**Proteins extracted with hydroxylamine directly from demineralised modern cow bone (rows 1–205 of 411)**

Modern cow bone was demineralised in dilute trifluoroacetic acid and then treated overnight with alkaline hydroxylamine, skipping the usual guanidine hydrochloride step. Hydroxylamine cleaves asparagine–glycine peptide bonds, so it can release collagen and other matrix proteins that are hard to solubilise. Peptides were then produced by trypsin digestion.

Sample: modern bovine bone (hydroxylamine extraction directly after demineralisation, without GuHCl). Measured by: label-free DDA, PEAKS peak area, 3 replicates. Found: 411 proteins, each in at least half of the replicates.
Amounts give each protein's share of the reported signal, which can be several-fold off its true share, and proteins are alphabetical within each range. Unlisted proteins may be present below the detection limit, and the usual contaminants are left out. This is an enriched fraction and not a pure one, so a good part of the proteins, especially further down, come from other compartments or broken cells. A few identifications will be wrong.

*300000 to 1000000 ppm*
- COL1A1 (Collagen alpha-1(I) chain) [P02453] [annotated in: secreted and extracellular space]

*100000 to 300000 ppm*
- COL1A2 (Collagen alpha-2(I) chain) [P02465] [annotated in: secreted and extracellular space]

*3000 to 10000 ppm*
- SPARC (SPARC) [P13213] [annotated in: secreted and extracellular space]

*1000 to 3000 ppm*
- AHSG (Alpha-2-HS-glycoprotein) [P12763]
- ALB (Albumin) [A0A140T897]
- BGN (Biglycan) [P21809]
- CHAD (Chondroadherin) [C6KE16]
- COL5A1 (Collagen type V alpha 1 chain) [G3MZI7]
- HBA (Hemoglobin subunit alpha) [P01966]

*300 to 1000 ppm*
- APOA1 (Apolipoprotein A-I) [P15497] [annotated in: secreted]
- COL11A1 (Collagen alpha-1(XI) chain) [F1N0K0]
- COL2A1 (Collagen alpha-1(II) chain) [P02459] [annotated in: secreted and extracellular space]
- COL5A2 (Collagen type V alpha 2 chain) [F1N2Y2]
- COL5A3 (Collagen type V alpha 3 chain) [F1MJQ6]
- DCN (Decorin) [P21793] [annotated in: secreted and extracellular space]
- F2 (Prothrombin) [P00735] [annotated in: secreted and extracellular space]
- HBB (Hemoglobin beta) [D4QBB3]
- LUM (Lumican) [Q05443] [annotated in: secreted and extracellular space]
- MB (Myoglobin) [P02192] [annotated in: cytoplasm and sarcoplasm]
- MGP (Matrix Gla protein) [P07507] [annotated in: secreted]
- OMD (Osteomodulin) [G3X6Y4]
- SERPINF1 (Pigment epithelium-derived factor) [Q95121] [annotated in: secreted and melanosome]

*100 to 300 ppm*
- C3 (Complement C3) [Q2UVX4] [annotated in: secreted and cell surface]
- C9 (Complement component C9) [Q3MHN2] [annotated in: secreted and target cell membrane]
- COL11A2 (Collagen alpha-2(XI) chain) [Q32S24] [annotated in: secreted and extracellular space]
- COL27A1 (Collagen type XXVII alpha 1 chain) [F1MTP1]
- COL3A1 (Collagen alpha-1(III) chain) [Q08E14]
- GAPDH (Glyceraldehyde-3-phosphate dehydrogenase) [P10096] [annotated in: cytoplasm and cytosol]
- I7CT57 (Vitamin D-binding protein)
- NUCB1 (Nucleobindin-1) [A0A452DHZ5]
- OLFML3 (Olfactomedin-like protein 3) [Q0VCP3] [annotated in: secreted]
- P62803 (Histone H4) [annotated in: nucleus and chromosome]
- SERPINC1 (Antithrombin-III) [A0A3Q1NJR8]
- SPP2 (Secreted phosphoprotein 24) [Q27967] [annotated in: secreted]
- VIM (Vimentin) [P48616] [annotated in: cytoplasm and cytoskeleton]
- VTN (Vitronectin) [Q3ZBS7]

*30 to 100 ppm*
- A0A3Q1M3L6 (Ig-like domain-containing protein)
- ALDOA (Fructose-bisphosphate aldolase) [A6QLL8]
- ASPN (Asporin) [Q3ZBN5] [annotated in: secreted and extracellular space]
- BGLAP (Osteocalcin) [P02820] [annotated in: secreted]
- CA3 (Carbonic anhydrase 3) [Q3SZX4] [annotated in: cytoplasm]
- CKM (Creatine kinase M-type) [Q9XSC6] [annotated in: cytoplasm]
- CLEC3B (Tetranectin) [Q2KIS7] [annotated in: secreted]
- COL12A1 (Collagen alpha-1(XII) chain) [F1N401]
- COL6A1 (Collagen type VI alpha 1 chain) [E1BI98]
- COL6A3 (Collagen type VI alpha 3 chain) [E1BB91]
- DPT (Dermatopontin) [P19427] [annotated in: secreted and extracellular space]
- FGA (Fibrinogen alpha chain) [P02672] [annotated in: secreted]
- FMOD (Fibromodulin) [P13605] [annotated in: secreted and extracellular space]
- G3N0V0 (Uncharacterized protein)
- H3-3A (Histone H3.3) [Q5E9F8] [annotated in: nucleus and chromosome]
- HTRA1 (Serine protease HTRA1) [F1N152] [annotated in: cell membrane and secreted]
- LOX (Lysyl oxidase homolog) [A5D7S7]
- OGN (Mimecan) [P19879] [annotated in: secreted and extracellular space]
- P84227 (Histone H3.2) [annotated in: nucleus and chromosome]
- PCOLCE (Procollagen C-endopeptidase enhancer) [Q2HJB6]
- SERPIND1 (SERPIND1 protein) [A6QPP2]
- TPI1 (Triosephosphate isomerase) [Q5E956] [annotated in: cytoplasm]

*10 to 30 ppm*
- A2M (Alpha-2-macroglobulin) [Q7SIH1]
- ACTA1 (Actin, alpha skeletal muscle) [P68138]
- ANXA2 (Annexin A2) [P04272]
- APP (Amyloid-beta A4 protein) [A0A3Q1MI56]
- BMP3 (Bone morphogenetic protein 3) [P22444]
- CALM (Calmodulin) [P62157]
- CDH2 (Cadherin-2) [P19534]
- CLEC11A (C-type lectin domain containing 11A) [A5D7L1]
- COL6A2 (Collagen type VI alpha 2 chain) [F1MKG2]
- CPZ (Carboxypeptidase Z) [A0A3Q1LSP9]
- ENO1 (Alpha-enolase) [Q9XSJ4]
- ENO3 (Beta-enolase) [Q3ZC09]
- F10 (F10 protein) [Q3MHW2]
- F9 (Coagulation factor IX) [F1MBC5]
- FGB (Fibrinogen beta chain) [F1MAV0]
- FGG (FGG protein) [Q3SZZ9]
- FHL1 (Four and a half LIM domains 1) [G3MZ95]
- FLNA (Filamin A) [F1N169]
- GSN (Gelsolin) [F1N1I6]
- HSPA5 (Endoplasmic reticulum chaperone BiP) [Q0VCX2]
- HSPB1 (Heat shock protein beta-1) [A0A1C9EIX6]
- HSPG2 (Heparan sulfate proteoglycan 2) [F1MER7]
- LMNA (Lamin A/C) [Q3SZI2]
- MMP2 (72 kDa type IV collagenase) [Q9GLE5]
- MYH7 (Myosin-7) [F1MM07]
- MYL1 (Myosin light chain 1/3, skeletal muscle isoform) [A0JNJ5]
- MYL2 (Myosin regulatory light chain 2, ventricular/cardiac muscle isoform) [Q3SZE5]
- MYLPF (Myosin regulatory light chain 2 skeletal muscle isoform) [A0A452DJW7]
- P4HB (Protein disulfide-isomerase) [P05307]
- PEBP1 (Phosphatidylethanolamine-binding protein 1) [P13696]
- PGK1 (Phosphoglycerate kinase 1) [Q3T0P6]
- PKM (Pyruvate kinase) [A5D984]
- PPIA (Peptidyl-prolyl cis-trans isomerase A) [P62935]
- PRDX2 (Peroxiredoxin-2) [Q9BGI3]
- PROS1 (Vitamin K-dependent protein S) [P07224]
- SERPINH1 (Serpin H1) [Q2KJH6]
- TF (Serotransferrin) [Q29443]
- THBS1 (Thrombospondin-1) [F1N3A1]

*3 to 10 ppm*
- A0A3Q1LPG0 (Ig-like domain-containing protein)
- ACAN (Aggrecan core protein) [F1N367]
- ADIPOQ (Adiponectin) [Q3Y5Z3]
- AEBP1 (AE binding protein 1) [F1N1C7]
- AK1 (Adenylate kinase isoenzyme 1) [P00570]
- ALDOC (Fructose-bisphosphate aldolase) [Q3ZBY4]
- ANXA1 (Annexin) [F1N650]
- ANXA5 (Annexin) [A0A3Q1MU33]
- APOA2 (Apolipoprotein A-II) [P81644]
- APOA4 (Apolipoprotein A-IV) [V6F7X3]
- APOC3 (Apolipoprotein C-III) [P19035]
- ATP5F1A (ATP synthase F(1) complex subunit alpha, mitochondrial) [P19483]
- ATP5F1B (ATP synthase F(1) complex catalytic subunit beta, mitochondrial) [P00829]
- B2M (Beta-2-microglobulin) [P01888]
- BMP1 (Metalloendopeptidase) [E1BEV7]
- C1QC (Adiponectin B) [A0A3B0IZF8]
- C7 (Complement component C7) [A0A3Q1MP40]
- CA2 (Carbonic anhydrase 2) [P00921]
- CFB (Complement factor B) [A0A3Q1LRP5]
- CFH (Complement factor H) [A0A3Q1LS74]
- CFL1 (Cofilin-1) [B0JYL8]
- CLU (Clusterin) [P17697]
- COL18A1 (COL18A1 protein) [A8E654]
- COL4A3 (Collagen alpha-3(IV) chain) [F1MZU6]
- COL4A4 (Collagen alpha-4(IV) chain) [Q29442]
- CPE (Carboxypeptidase E) [P04836]
- CRYAB (Alpha-crystallin B chain) [V6F832]
- CTHRC1 (Collagen triple helix repeat containing 1) [A2VDY0]
- EEF1A1 (Elongation factor 1-alpha 1) [P68103]
- F1MH40 (Ig-like domain-containing protein)
- FBLN1 (Fibulin-1) [A0A3Q1MG73]
- FBN1 (Fibrillin-1) [P98133]
- FN1 (Fibronectin) [A0A3Q1NHX9]
- GSTP1 (Glutathione S-transferase) [A0A3Q1LMV5]
- H2AC17 (Histone H2A) [A0A3Q1N7K2]
- H2AJ (Histone H2A.J) [Q3ZBX9]
- H2B (Histone H2B) [Q32S29]
- H2BC12 (Histone H2B type 1-K) [Q2M2T1]
- HPX (Hemopexin) [Q3SZV7]
- HSP90B1 (Endoplasmin) [Q95M18]
- HSPA8 (Heat shock cognate 71 kDa protein) [P19120]
- I6YIV1 (Annexin)
- IBSP (Integrin-binding sialoprotein) [Q28862]
- IGFBP5 (Insulin-like growth factor-binding protein 5) [Q05717]
- IGK (IGK protein) [Q05B55]
- KAZALD1 (Kazal type serine peptidase inhibitor domain 1) [F1MKW1]
- KIF12 (Protein AMBP) [F1MMK9]
- KNG1 (Kininogen-1) [F1MNV5]
- LDHA (L-lactate dehydrogenase A chain) [P19858]
- LGALS1 (Galectin-1) [P11116]
- LOC100847119 (Uncharacterized protein) [F1MLW8]
- MDH2 (Malate dehydrogenase, mitochondrial) [Q32LG3]
- MFGE8 (Lactadherin) [Q95114]
- MSN (Moesin) [Q2HJ49]
- MYH2 (Myosin-2) [Q9BE41]
- NUCB2 (Nucleobindin 2) [Q0IIH5]
- PARK7 (Parkinson disease protein 7 homolog) [Q5E946]
- PDIA3 (Protein disulfide-isomerase) [A5D7E8]
- PFN1 (Profilin-1) [P02584]
- PGAM2 (Phosphoglycerate mutase 2) [Q32KV0]
- PGM1 (Phosphoglucomutase-1) [Q08DP0]
- PPIB (Peptidyl-prolyl cis-trans isomerase B) [P80311]
- PRELP (Prolargin) [Q9GKN8]
- PROC (Vitamin K-dependent protein C) [A0A140T851]
- PTN (Pleiotrophin) [P21782]
- PYGM (Alpha-1 4 glucan phosphorylase) [B0JYK6]
- Q9TSB1 (Protein S100-A4)
- RACK1 (Receptor of-activated protein C kinase 1) [A0A3Q1M0K2]
- RCN3 (Reticulocalbin-3) [A0A3Q1NEH4]
- RPSA (40S ribosomal protein SA) [A0A3Q1MKQ7]
- S100A10 (Protein S100-A10) [P60902]
- S100A4 (Protein S100-A4) [P35466]
- SFRP2 (Secreted frizzled-related protein 2) [Q3SX29]
- SPON1 (Spondin-1) [Q9GLX9]
- SRPX (Sushi repeat containing protein X-linked) [A0A3Q1LYQ1]
- TAGLN (Transgelin) [Q9TS87]
- TAGLN2 (Transgelin-2) [Q5E9F5]
- TGFBI (Transforming growth factor-beta-induced protein ig-h3) [F1MBS3]
- TNC (Tenascin C) [A0A3Q1LIW2]
- TNN (Tenascin N) [E1BB79]
- TTR (Transthyretin) [O46375]
- TUBB5 (Tubulin beta-5 chain) [Q2KJD0]
- VIT (Vitrin) [A0A3Q1MWW0]

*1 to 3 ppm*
- A0A3Q1LJT1 (Ig-like domain-containing protein)
- A1BG (Alpha-1B-glycoprotein) [Q2KJF1]
- ACTN4 (Alpha-actinin-4) [A5D7D1]
- C6 (Complement component C6) [F1MM86]
- C8A (Complement C8 alpha chain) [A0A3Q1LSP4]
- CD44 (CD44 antigen) [Q29423]
- CKB (Creatine kinase B-type) [Q5EA61]
- COL15A1 (Collagen type XV alpha 1 chain) [A0A3Q1MUA3]
- COL26A1 (Collagen type XXVI alpha 1 chain) [E1BKJ9]
- ECM2 (Extracellular matrix protein 2) [Q3MHH9]
- FGL2 (Fibroleukin) [Q29RY7]
- GPI (Glucose-6-phosphate isomerase) [Q3ZBD7]
- LDHB (L-lactate dehydrogenase B chain) [Q5E9B1]
- LOC790886 (Complement factor H) [A0A3Q1M315]
- MDH1 (Malate dehydrogenase) [A0A452DIW4]
- MYBPC1 (MYBPC1 protein) [A6QP89]
- MYL6B (Myosin light chain 6B) [Q148H2]
- PDIA6 (Protein disulfide-isomerase A6) [F6QH94]
- POSTN (Periostin) [A0A3Q1NNK1]
- PRDX1 (Peroxiredoxin-1) [Q5E947]
- Q2KIT0 (Protein HP-20 homolog)
- Q862H8 (Similar to 40S ribosomal protein SA (P40))
- TGFB1 (Transforming growth factor beta) [E1BNK3]
- THBS2 (Thrombospondin-2) [Q95116]
- TNNC2 (Troponin C type 2 (Fast)) [Q148C2]
- VCAN (Versican core protein) [F1MZ83]

Values are shares of total protein intensity, not amounts. Type I collagen dominates, accompanied by minor collagens (types V, XI, II, III, XII and XXVII) and bone matrix proteins including SPARC, osteocalcin, matrix Gla protein, chondroadherin and osteomodulin. Albumin, hemoglobin and other blood proteins reflect blood in the bone. Myoglobin, creatine kinase M-type and carbonic anhydrase 3 point to some adhering muscle.